A0A4X1TK99 Ig-like domain-containing protein, Sus scrofa

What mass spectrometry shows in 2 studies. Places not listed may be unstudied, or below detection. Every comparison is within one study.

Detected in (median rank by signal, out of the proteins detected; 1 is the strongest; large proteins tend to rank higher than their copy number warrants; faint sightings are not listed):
- artery | no. 460 of 2100 (1 study)
- pituitary gland | no. 4100 of 6400 (1 study)

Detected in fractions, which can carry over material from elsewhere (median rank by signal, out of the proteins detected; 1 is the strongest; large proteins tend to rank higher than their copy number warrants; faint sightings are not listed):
- artery, decellularized extracellular matrix | no. 240 of 2400 (1 study)